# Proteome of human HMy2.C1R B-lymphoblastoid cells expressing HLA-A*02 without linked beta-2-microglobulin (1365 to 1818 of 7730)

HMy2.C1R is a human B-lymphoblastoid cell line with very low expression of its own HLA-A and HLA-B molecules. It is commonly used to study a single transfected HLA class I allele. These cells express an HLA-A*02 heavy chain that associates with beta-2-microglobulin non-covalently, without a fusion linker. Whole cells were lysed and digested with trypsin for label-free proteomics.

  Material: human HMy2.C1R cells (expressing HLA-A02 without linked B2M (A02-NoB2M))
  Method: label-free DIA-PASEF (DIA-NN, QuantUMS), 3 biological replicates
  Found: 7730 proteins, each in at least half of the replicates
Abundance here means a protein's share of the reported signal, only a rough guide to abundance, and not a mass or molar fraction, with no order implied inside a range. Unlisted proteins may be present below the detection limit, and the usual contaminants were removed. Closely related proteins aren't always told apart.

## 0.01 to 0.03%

| gene name | description |
| --- | --- |
| AASDHPPT | L-aminoadipate-semialdehyde dehydrogenase-phosphopantetheinyl transferase |
| ABCC4 | ATP-binding cassette sub-family C member 4 |
| ACADVL | Very long-chain specific acyl-CoA dehydrogenase, mitochondrial |
| ACIN1 | Apoptotic chromatin condensation inducer in the nucleus |
| ACOT9 | Acyl-coenzyme A thioesterase 9, mitochondrial |
| ACSS1 | Acetyl-coenzyme A synthetase 2-like, mitochondrial |
| ADI1 | Acireductone dioxygenase |
| AFG2A | ATPase family gene 2 protein homolog A |
| AFG3L2 | Mitochondrial inner membrane m-AAA protease component AFG3L2 |
| AGPS | Alkyldihydroxyacetonephosphate synthase, peroxisomal |
| AK6 | Adenylate kinase isoenzyme 6 |
| ALDH9A1 | 4-trimethylaminobutyraldehyde dehydrogenase |
| ANXA4 | Annexin A4 |
| AP2M1 | AP-2 complex subunit mu |
| AP3B1 | AP-3 complex subunit beta-1 |
| AP3D1 | AP-3 complex subunit delta-1 |
| APEH | Acylamino-acid-releasing enzyme |
| ARGLU1 | Arginine and glutamate-rich protein 1 |
| ARHGAP31 | Rho GTPase-activating protein 31 |
| ARHGAP4 | Rho GTPase-activating protein 4 |
| ARL3 | ADP-ribosylation factor-like protein 3 |
| ARPC5L | Actin-related protein 2/3 complex subunit 5-like protein |
| ASB9 | Ankyrin repeat and SOCS box protein 9 |
| ATAD3A | ATPase family AAA domain-containing protein 3A |
| ATP1B1 | Sodium/potassium-transporting ATPase subunit beta-1 |
| ATP6V0A2 | V-type proton ATPase 116 kDa subunit a 2 |
| ATP6V1B2 | V-type proton ATPase subunit B, brain isoform |
| ATXN2L | Ataxin-2-like protein |
| BAG6 | Large proline-rich protein BAG6 |
| BAZ1B | Tyrosine-protein kinase BAZ1B |
| BCAS1 | Breast carcinoma-amplified sequence 1 |
| BCAT2 | Branched-chain-amino-acid aminotransferase, mitochondrial |
| BCCIP | BRCA2 and CDKN1A-interacting protein |
| BCL2 | Apoptosis regulator Bcl-2 |
| BDH1 | D-beta-hydroxybutyrate dehydrogenase, mitochondrial |
| BMS1 | Ribosome biogenesis protein BMS1 homolog |
| BOP1 | Ribosome biogenesis protein BOP1 |
| C11orf54 | Ester hydrolase C11orf54 |
| CAPNS1 | Calpain small subunit 1 |
| CARM1 | Histone-arginine methyltransferase CARM1 |
| CBL | E3 ubiquitin-protein ligase CBL |
| CCNK | Cyclin-K |
| CD82 | CD82 antigen |
| CD99 | CD99 antigen |
| CDC5L | Cell division cycle 5-like protein |
| CDK1 | Cyclin-dependent kinase 1 |
| CDK11B | Cyclin-dependent kinase 11B |
| CDK6 | Cyclin-dependent kinase 6 |
| CHMP2A | Charged multivesicular body protein 2a |
| CHMP5 | Charged multivesicular body protein 5 |
| CLINT1 | Clathrin interactor 1 |
| CLMN | Calmin |
| CLTA | Clathrin light chain A |
| CLTB | Clathrin light chain B |
| CNOT1 | CCR4-NOT transcription complex subunit 1 |
| COA6 | Cytochrome c oxidase assembly factor 6 homolog |
| COG1 | Conserved oligomeric Golgi complex subunit 1 |
| COMMD3 | COMM domain-containing protein 3 |
| COPE | Coatomer subunit epsilon |
| COPG2 | Coatomer subunit gamma-2 |
| COPS3 | COP9 signalosome complex subunit 3 |
| COPS5 | COP9 signalosome complex subunit 5 |
| COPS6 | COP9 signalosome complex subunit 6 |
| COPS7B | COP9 signalosome complex subunit 7b |
| COX5B | Cytochrome c oxidase subunit 5B, mitochondrial |
| CPPED1 | Serine/threonine-protein phosphatase CPPED1 |
| CPSF7 | Cleavage and polyadenylation specificity factor subunit 7 |
| CPT1A | Carnitine O-palmitoyltransferase 1, liver isoform |
| CRLF3 | Cytokine receptor-like factor 3 |
| CTBP1 | C-terminal-binding protein 1 |
| CTH | Cystathionine gamma-lyase |
| CTSS | Cathepsin S |
| CTSZ | Cathepsin Z |
| CUL3 | Cullin-3 |
| CUL4B | Cullin-4B |
| CYC1 | Cytochrome c1, heme protein, mitochondrial |
| CYFIP2 | Cytoplasmic FMR1-interacting protein 2 |
| CZIB | CXXC motif containing zinc binding protein |
| DAP3 | Small ribosomal subunit protein mS29 |
| DCK | Deoxycytidine kinase |
| DCXR | L-xylulose reductase |
| DDB1 | DNA damage-binding protein 1 |
| DDX23 | Probable ATP-dependent RNA helicase DDX23 |
| DDX46 | Probable ATP-dependent RNA helicase DDX46 |
| DDX50 | ATP-dependent RNA helicase DDX50 |
| DECR1 | 2,4-dienoyl-CoA reductase [(3E)-enoyl-CoA-producing], mitochondrial |
| DENND4C | DENN domain-containing protein 4C |
| DHRS7 | Dehydrogenase/reductase SDR family member 7 |
| DHX36 | ATP-dependent DNA/RNA helicase DHX36 |
| DHX8 | ATP-dependent RNA helicase DHX8 |
| DIAPH1 | Protein diaphanous homolog 1 |
| DNAJC8 | DnaJ homolog subfamily C member 8 |
| DNASE2 | Deoxyribonuclease-2-alpha |
| DNM3 | Dynamin-3 |
| DNPH1 | 5-hydroxymethyl-dUMP N-hydrolase |
| DPP9 | Dipeptidyl peptidase 9 |
| DPYSL2 | Dihydropyrimidinase-related protein 2 |
| DRAP1 | Dr1-associated corepressor |
| DTYMK | Thymidylate kinase |
| DYNC1I2 | Cytoplasmic dynein 1 intermediate chain 2 |
| ECPAS | Proteasome adapter and scaffold protein ECM29 |
| EED | Polycomb protein EED |
| EEF1E1 | Eukaryotic translation elongation factor 1 epsilon-1 |
| EHD1 | EH domain-containing protein 1 |
| EIF2B1 | Translation initiation factor eIF2B subunit alpha |
| EIF2B3 | Translation initiation factor eIF2B subunit gamma |
| ELOB | Elongin-B |
| EMC1 | ER membrane protein complex subunit 1 |
| EMC2 | ER membrane protein complex subunit 2 |
| EMC3 | ER membrane protein complex subunit 3 |
| EMD | Emerin |
| EMG1 | Ribosomal RNA small subunit methyltransferase NEP1 |
| EML4 | Echinoderm microtubule-associated protein-like 4 |
| ENO2 | Gamma-enolase |
| ENY2 | Transcription and mRNA export factor ENY2 |
| EPN1 | Epsin-1 |
| ERAP1 | Endoplasmic reticulum aminopeptidase 1 |
| ERGIC3 | Endoplasmic reticulum-Golgi intermediate compartment protein 3 |
| ERLIN2 | Erlin-2 |
| ERP44 | Endoplasmic reticulum resident protein 44 |
| EXOSC10 | Exosome complex component 10 |
| EXOSC2 | Exosome complex component RRP4 |
| FAF1 | FAS-associated factor 1 |
| FAHD2A | Oxaloacetate tautomerase FAHD2A, mitochondrial |
| FAM3C | Protein FAM3C |
| FAM98A | Protein FAM98A |
| FDFT1 | Squalene synthase |
| FEN1 | Flap endonuclease 1 |
| FKBP11 | Peptidyl-prolyl cis-trans isomerase FKBP11 |
| FLNC | Filamin-C |
| FLOT2 | Flotillin-2 |
| FMNL1 | Formin-like protein 1 |
| FOXK1 | Forkhead box protein K1 |
| FTO | Alpha-ketoglutarate-dependent dioxygenase FTO |
| FUBP3 | Far upstream element-binding protein 3 |
| GAA | Lysosomal alpha-glucosidase |
| GALNT2 | Polypeptide N-acetylgalactosaminyltransferase 2 |
| GAPVD1 | GTPase-activating protein and VPS9 domain-containing protein 1 |
| GATAD2A | Transcriptional repressor p66-alpha |
| GBF1 | Golgi-specific brefeldin A-resistance guanine nucleotide exchange factor 1 |
| GCDH | Glutaryl-CoA dehydrogenase, mitochondrial |
| GCSH | Glycine cleavage system H protein, mitochondrial |
| GDI1 | Rab GDP dissociation inhibitor alpha |
| GEMIN5 | Gem-associated protein 5 |
| GLOD4 | Glyoxalase domain-containing protein 4 |
| GMPPA | Mannose-1-phosphate guanylyltransferase regulatory subunit alpha |
| GNL3 | Guanine nucleotide-binding protein-like 3 |
| GNPDA1 | Glucosamine-6-phosphate deaminase 1 |
| GOLT1B | Vesicle transport protein GOT1B |
| GPS1 | COP9 signalosome complex subunit 1 |
| GSS | Glutathione synthetase |
| GZMK | Granzyme K |
| HAUS1 | HAUS augmin-like complex subunit 1 |
| HCFC1 | Host cell factor 1 |
| HDGFL2 | Hepatoma-derived growth factor-related protein 2 |
| HEATR1 | HEAT repeat-containing protein 1 |
| HEBP2 | Heme-binding protein 2 |
| HELZ | Probable helicase with zinc finger domain |
| HMBS | Porphobilinogen deaminase |
| HMGCS1 | Hydroxymethylglutaryl-CoA synthase, cytoplasmic |
| HMGN1 | Non-histone chromosomal protein HMG-14 |
| HMGN5 | High mobility group nucleosome-binding domain-containing protein 5 |
| HPF1 | Histone PARylation factor 1 |
| HPS5 | BLOC-2 complex member HPS5 |
| HSDL2 | Hydroxysteroid dehydrogenase-like protein 2 |
| HSPA14 | Heat shock 70 kDa protein 14 |
| HVCN1 | Voltage-gated hydrogen channel 1 |
| IARS2 | Isoleucine--tRNA ligase, mitochondrial |
| ICAM3 | Intercellular adhesion molecule 3 |
| IDE | Insulin-degrading enzyme |
| IDH3G | Isocitrate dehydrogenase [NAD] subunit gamma, mitochondrial |
| IGF2BP2 | Insulin-like growth factor 2 mRNA-binding protein 2 |
| IL3RA | Interleukin-3 receptor subunit alpha |
| ILK | Scaffold protein ILK |
| IMP3 | U3 small nucleolar ribonucleoprotein protein IMP3 |
| IPO4 | Importin-4 |
| IPO9 | Importin-9 |
| IQGAP2 | Ras GTPase-activating-like protein IQGAP2 |
| IRF4 | Interferon regulatory factor 4 |
| ISG15 | Ubiquitin-like protein ISG15 |
| ISOC2 | Isochorismatase domain-containing protein 2 |
| IST1 | IST1 homolog |
| ISY1 | Pre-mRNA-splicing factor ISY1 homolog |
| ITGB3 | Integrin beta-3 |
| JPT2 | Jupiter microtubule associated homolog 2 |
| KCTD12 | BTB/POZ domain-containing protein KCTD12 |
| KDSR | 3-ketodihydrosphingosine reductase |
| KLHL9 | Kelch-like protein 9 |
| KPNA1 | Importin subunit alpha-5 |
| KPNA2 | Importin subunit alpha-1 |
| KPNA3 | Importin subunit alpha-4 |
| KPNA4 | Importin subunit alpha-3 |
| KRT8 | Keratin, type II cytoskeletal 8 |
| LAMTOR1 | Ragulator complex protein LAMTOR1 |
| LANCL1 | Glutathione S-transferase LANCL1 |
| LCP2 | Lymphocyte cytosolic protein 2 |
| LIG3 | DNA ligase 3 |
| LPGAT1 | Acyl-CoA:lysophosphatidylglycerol acyltransferase 1 |
| LRWD1 | Leucine-rich repeat and WD repeat-containing protein 1 |
| LSM1 | U6 snRNA-associated Sm-like protein LSm1 |
| LSS | Lanosterol synthase |
| LUC7L3 | Luc7-like protein 3 |
| LY75 | Lymphocyte antigen 75 |
| LYN | Tyrosine-protein kinase Lyn |
| MAD2L1 | Mitotic spindle assembly checkpoint protein MAD2A |
| MAP1B | Microtubule-associated protein 1B |
| MAP2K2 | Dual specificity mitogen-activated protein kinase kinase 2 |
| MAP4 | Microtubule-associated protein 4 |
| MAT2B | Methionine adenosyltransferase 2 subunit beta |
| MED22 | Mediator of RNA polymerase II transcription subunit 22 |
| MEMO1 | Protein MEMO1 |
| MESD | LRP chaperone MESD |
| MIA3 | Transport and Golgi organization protein 1 homolog |
| MPHOSPH10 | U3 small nucleolar ribonucleoprotein protein MPP10 |
| MPI | Mannose-6-phosphate isomerase |
| MRI1 | Methylthioribose-1-phosphate isomerase |
| MRPL11 | Large ribosomal subunit protein uL11m |
| MRPL19 | Large ribosomal subunit protein bL19m |
| MRPL38 | Large ribosomal subunit protein mL38 |
| MRPL41 | Large ribosomal subunit protein mL41 |
| MRPS27 | Small ribosomal subunit protein mS27 |
| MRPS9 | Small ribosomal subunit protein uS9m |
| MS4A1 | B-lymphocyte antigen CD20 |
| MSH2 | DNA mismatch repair protein Msh2 |
| MSMO1 | Methylsterol monooxygenase 1 |
| MT-ATP6 | ATP synthase F(0) complex subunit a |
| MTHFD2 | Bifunctional methylenetetrahydrofolate dehydrogenase/cyclohydrolase, mitochondrial |
| MTX1 | Metaxin-1 |
| MTX2 | Metaxin-2 |
| MYO18A | Unconventional myosin-XVIIIa |
| NAA10 | N-alpha-acetyltransferase 10 |
| NAGK | N-acetyl-D-glucosamine kinase |
| NAPG | Gamma-soluble NSF attachment protein |
| NCAPD2 | Condensin complex subunit 1 |
| NCBP2 | Nuclear cap-binding protein subunit 2 |
| NDUFA5 | NADH dehydrogenase [ubiquinone] 1 alpha subcomplex subunit 5 |
| NDUFAF4 | NADH dehydrogenase [ubiquinone] 1 alpha subcomplex assembly factor 4 |
| NDUFB10 | NADH dehydrogenase [ubiquinone] 1 beta subcomplex subunit 10 |
| NDUFS1 | NADH-ubiquinone oxidoreductase 75 kDa subunit, mitochondrial |
| NDUFS8 | NADH dehydrogenase [ubiquinone] iron-sulfur protein 8, mitochondrial |
| NDUFV1 | NADH dehydrogenase [ubiquinone] flavoprotein 1, mitochondrial |
| NFKB2 | Nuclear factor NF-kappa-B p100 subunit |
| NHLRC2 | NHL repeat-containing protein 2 |
| NHP2 | H/ACA ribonucleoprotein complex subunit 2 |
| NIF3L1 | NIF3-like protein 1 |
| NLE1 | Notchless protein homolog 1 |
| NOC2L | Nucleolar complex protein 2 homolog |
| NOC4L | Nucleolar complex protein 4 homolog |
| NOP16 | Nucleolar protein 16 |
| NPLOC4 | Nuclear protein localization protein 4 homolog |
| NSF | Vesicle-fusing ATPase |
| NT5C3A | Cytosolic 5'-nucleotidase 3A |
| NUCB2 | Nucleobindin-2 |
| NUDCD2 | NudC domain-containing protein 2 |
| NUDCD3 | NudC domain-containing protein 3 |
| NUDT1 | Oxidized purine nucleoside triphosphate hydrolase |
| NUMA1 | Nuclear mitotic apparatus protein 1 |
| NUP155 | Nuclear pore complex protein Nup155 |
| NUP205 | Nuclear pore complex protein Nup205 |
| NUP62 | Nuclear pore glycoprotein p62 |
| NUP88 | Nuclear pore complex protein Nup88 |
| OAS2 | 2'-5'-oligoadenylate synthase 2 |
| OGDH | 2-oxoglutarate dehydrogenase complex component E1 |
| OGFR | Opioid growth factor receptor |
| OGT | UDP-N-acetylglucosamine--peptide N-acetylglucosaminyltransferase 110 kDa subunit |
| OPA1 | Dynamin-like GTPase OPA1, mitochondrial |
| OSBPL3 | Oxysterol-binding protein-related protein 3 |
| OSBPL9 | Oxysterol-binding protein-related protein 9 |
| OSTF1 | Osteoclast-stimulating factor 1 |
| OXSR1 | Serine/threonine-protein kinase OSR1 |
| PAAF1 | Proteasomal ATPase-associated factor 1 |
| PABPN1 | Polyadenylate-binding protein 2 |
| PAK2 | Serine/threonine-protein kinase PAK 2 |
| PAPSS1 | Bifunctional 3'-phosphoadenosine 5'-phosphosulfate synthase 1 |
| PARN | Poly(A)-specific ribonuclease PARN |
| PBDC1 | Protein PBDC1 |
| PCK2 | Phosphoenolpyruvate carboxykinase [GTP], mitochondrial |
| PDCD11 | Protein RRP5 homolog |
| PDE6D | Retinal rod rhodopsin-sensitive cGMP 3',5'-cyclic phosphodiesterase subunit delta |
| PDXDC1 | Pyridoxal-dependent decarboxylase domain-containing protein 1 |
| PEPD | Xaa-Pro dipeptidase |
| PES1 | Pescadillo homolog |
| PFAS | Phosphoribosylformylglycinamidine synthase |
| PGM2 | Phosphopentomutase |
| PHYKPL | 5-phosphohydroxy-L-lysine phospho-lyase |
| PIGK | GPI-anchor transamidase |
| PIGT | GPI-anchor transamidase component PIGT |
| PIP4K2C | Phosphatidylinositol 5-phosphate 4-kinase type-2 gamma |
| PIR | Pirin |
| PLS3 | Plastin-3 |
| PMPCB | Mitochondrial-processing peptidase subunit beta |
| PNO1 | RNA-binding protein PNO1 |
| PNPT1 | Polyribonucleotide nucleotidyltransferase 1, mitochondrial |
| POFUT1 | GDP-fucose protein O-fucosyltransferase 1 |
| POLD1 | DNA polymerase delta catalytic subunit |
| POLR2H | DNA-directed RNA polymerases I, II, and III subunit RPABC3 |
| POP1 | Ribonucleases P/MRP protein subunit POP1 |
| POR | NADPH--cytochrome P450 reductase |
| PPAN | Suppressor of SWI4 1 homolog |
| PPAT | Amidophosphoribosyltransferase |
| PPCS | Phosphopantothenate--cysteine ligase |
| PPIL1 | Peptidyl-prolyl cis-trans isomerase-like 1 |
| PPP1R10 | Serine/threonine-protein phosphatase 1 regulatory subunit 10 |
| PPP1R2 | Protein phosphatase inhibitor 2 |
| PPP4C | Serine/threonine-protein phosphatase 4 catalytic subunit |
| PRKAG1 | 5'-AMP-activated protein kinase subunit gamma-1 |
| PRKAR2A | cAMP-dependent protein kinase type II-alpha regulatory subunit |
| PRKRA | Interferon-inducible double-stranded RNA-dependent protein kinase activator A |
| PRPF38B | Pre-mRNA-splicing factor 38B |
| PRPSAP1 | Phosphoribosyl pyrophosphate synthase-associated protein 1 |
| PRRC1 | Protein PRRC1 |
| PSMB7 | Proteasome subunit beta type-7 |
| PSMB8 | Proteasome subunit beta type-8 |
| PSMD10 | 26S proteasome non-ATPase regulatory subunit 10 |
| PSMG3 | Proteasome assembly chaperone 3 |
| PSPH | Phosphoserine phosphatase |
| PTBP3 | Polypyrimidine tract-binding protein 3 |
| PTDSS1 | Phosphatidylserine synthase 1 |
| PTPA | Serine/threonine-protein phosphatase 2A activator |
| PTPN1 | Tyrosine-protein phosphatase non-receptor type 1 |
| PTPN11 | Tyrosine-protein phosphatase non-receptor type 11 |
| PUM3 | Pumilio homolog 3 |
| PURA | Transcriptional activator protein Pur-alpha |
| QPCTL | Glutaminyl-peptide cyclotransferase-like protein |
| RAB27A | Ras-related protein Rab-27A |
| RAB29 | Ras-related protein Rab-7L1 |
| RAB2B | Ras-related protein Rab-2B |
| RAD21 | Double-strand-break repair protein rad21 homolog |
| RAD23A | UV excision repair protein RAD23 homolog A |
| RAE1 | mRNA export factor RAE1 |
| RALA | Ras-related protein Ral-A |
| RALB | Ras-related protein Ral-B |
| RANBP2 | E3 SUMO-protein ligase RanBP2 |
| RANGAP1 | Ran GTPase-activating protein 1 |
| RAP2B | Ras-related protein Rap-2b |
| RASAL3 | RAS protein activator like-3 |
| RBBP5 | Retinoblastoma-binding protein 5 |
| RBL2 | Retinoblastoma-like protein 2 |
| RBM12 | RNA-binding protein 12 |
| RBM47 | RNA-binding protein 47 |
| RCN1 | Reticulocalbin-1 |
| RCSD1 | CapZ-interacting protein |
| RFC3 | Replication factor C subunit 3 |
| RFC4 | Replication factor C subunit 4 |
| RFC5 | Replication factor C subunit 5 |
| RHOC | Rho-related GTP-binding protein RhoC |
| RNF213 | E3 ubiquitin-protein ligase RNF213 |
| RNMT | mRNA cap guanine-N(7) methyltransferase |
| RPL26L1 | Ribosomal protein uL24-like |
| RPL7L1 | Ribosomal protein uL30-like |
| RPS26 | Small ribosomal subunit protein eS26 |
| RPS27L | Ribosomal protein eS27-like |
| RPS6KA3 | Ribosomal protein S6 kinase alpha-3 |
| RRP1B | Ribosomal RNA processing protein 1 homolog B |
| S100A10 | Protein S100-A10 |
| SAMHD1 | Deoxynucleoside triphosphate triphosphohydrolase SAMHD1 |
| SAMSN1 | SAM domain-containing protein SAMSN-1 |
| SART1 | U4/U6.U5 tri-snRNP-associated protein 1 |
| SART3 | Spliceosome associated factor 3, U4/U6 recycling protein |
| SCARB2 | Lysosome membrane protein 2 |
| SCRN1 | Secernin-1 |
| SEC13 | Protein SEC13 homolog |
| SEC23IP | SEC23-interacting protein |
| SEPTIN1 | Septin-1 |
| SLC25A24 | Mitochondrial adenyl nucleotide antiporter SLC25A24 |
| SLC29A1 | Equilibrative nucleoside transporter 1 |
| SLX9 | Ribosome biogenesis protein SLX9 homolog |
| SMARCA2 | SWI/SNF-related matrix-associated actin-dependent regulator of chromatin subfamily A member 2 |
| SMARCA4 | SWI/SNF-related matrix-associated actin-dependent regulator of chromatin subfamily A member 4 |
| SMARCC1 | SWI/SNF complex subunit SMARCC1 |
| SMARCE1 | SWI/SNF-related matrix-associated actin-dependent regulator of chromatin subfamily E member 1 |
| SMC4 | Structural maintenance of chromosomes protein 4 |
| SMCHD1 | Structural maintenance of chromosomes flexible hinge domain-containing protein 1 |
| SNAP23 | Synaptosomal-associated protein 23 |
| SNRPA | U1 small nuclear ribonucleoprotein A |
| SNX5 | Sorting nexin-5 |
| SRP54 | Signal recognition particle subunit SRP54 |
| SRP72 | Signal recognition particle subunit SRP72 |
| SRSF10 | Serine/arginine-rich splicing factor 10 |
| SRSF2 | Serine/arginine-rich splicing factor 2 |
| SRSF6 | Serine/arginine-rich splicing factor 6 |
| STAT5A | Signal transducer and activator of transcription 5A |
| STK38L | Serine/threonine-protein kinase 38-like |
| STX12 | Syntaxin-12 |
| STX7 | Syntaxin-7 |
| STXBP3 | Syntaxin-binding protein 3 |
| SUPV3L1 | ATP-dependent RNA helicase SUPV3L1, mitochondrial |
| SYMPK | Symplekin |
| TACO1 | Translational activator of cytochrome c oxidase 1 |
| TAF15 | TATA-binding protein-associated factor 2N |
| TAF9B | Transcription initiation factor TFIID subunit 9B |
| TAOK3 | Serine/threonine-protein kinase TAO3 |
| TBL2 | Transducin beta-like protein 2 |
| TBRG4 | FAST kinase domain-containing protein 4 |
| TCOF1 | Treacle protein |
| TES | Testin |
| THEM6 | Protein THEM6 |
| THEMIS2 | Protein THEMIS2 |
| THOC6 | THO complex subunit 6 |
| THOP1 | Thimet oligopeptidase |
| TIA1 | Cytotoxic granule associated RNA binding protein TIA1 |
| TIAL1 | Nucleolysin TIAR |
| TIGAR | Fructose-2,6-bisphosphatase TIGAR |
| TIMM13 | Mitochondrial import inner membrane translocase subunit Tim13 |
| TM9SF3 | Transmembrane 9 superfamily member 3 |
| TM9SF4 | Transmembrane 9 superfamily member 4 |
| TMA7 | Translation machinery-associated protein 7 |
| TMEM33 | Transmembrane protein 33 |
| TMEM43 | Transmembrane protein 43 |
| TMOD3 | Tropomodulin-3 |
| TMX3 | Protein disulfide-isomerase TMX3 |
| TNPO3 | Transportin-3 |
| TOM1 | Target of Myb1 membrane trafficking protein |
| TOMM34 | Mitochondrial import receptor subunit TOM34 |
| TPD52 | Tumor protein D52 |
| TRAPPC3 | Trafficking protein particle complex subunit 3 |
| TRIP13 | Pachytene checkpoint protein 2 homolog |
| TRMT112 | Multifunctional methyltransferase subunit TRM112-like protein |
| TSNAX | Translin-associated protein X |
| TSR1 | Pre-rRNA-processing protein TSR1 homolog |
| TTC5 | Tetratricopeptide repeat protein 5 |
| TUBA1A | Tubulin alpha-1A chain |
| TWF2 | Twinfilin-2 |
| TXNRD1 | Thioredoxin reductase 1, cytoplasmic |
| UBA6 | Ubiquitin-like modifier-activating enzyme 6 |
| UBE2O | (E3-independent) E2 ubiquitin-conjugating enzyme |
| UBE2Z | Ubiquitin-conjugating enzyme E2 Z |
| UBXN7 | UBX domain-containing protein 7 |
| UGDH | UDP-glucose 6-dehydrogenase |
| UNC45A | Protein unc-45 homolog A |
| USP24 | Ubiquitin carboxyl-terminal hydrolase 24 |
| USP39 | Ubiquitin carboxyl-terminal hydrolase 39 |
| UTP14A | U3 small nucleolar RNA-associated protein 14 homolog A |
| UTP4 | U3 small nucleolar RNA-associated protein 4 homolog |
| UTP6 | U3 small nucleolar RNA-associated protein 6 homolog |
| UTRN | Utrophin |
| VAMP8 | Vesicle-associated membrane protein 8 |
| VAPB | Vesicle-associated membrane protein-associated protein B/C |
| VMA12 | Vacuolar ATPase assembly protein VMA12 |
| VPS13C | Intermembrane lipid transfer protein VPS13C |
| VPS4B | Vacuolar protein sorting-associated protein 4B |
| WAS | Actin nucleation-promoting factor WAS |
| WDR12 | Ribosome biogenesis protein WDR12 |
| WDR5 | WD repeat-containing protein 5 |
| WDR75 | WD repeat-containing protein 75 |
| WDR77 | Methylosome protein WDR77 |
| WDR82 | WD repeat-containing protein 82 |
| YARS2 | Tyrosine--tRNA ligase, mitochondrial |
| YKT6 | Synaptobrevin homolog YKT6 |
| YY1 | Transcriptional repressor protein YY1 |
| ZC3H11A | Zinc finger CCCH domain-containing protein 11A |
| ZC3HAV1 | Zinc finger CCCH-type antiviral protein 1 |
| ZMPSTE24 | CAAX prenyl protease 1 homolog |
| ZNF207 | BUB3-interacting and GLEBS motif-containing protein ZNF207 |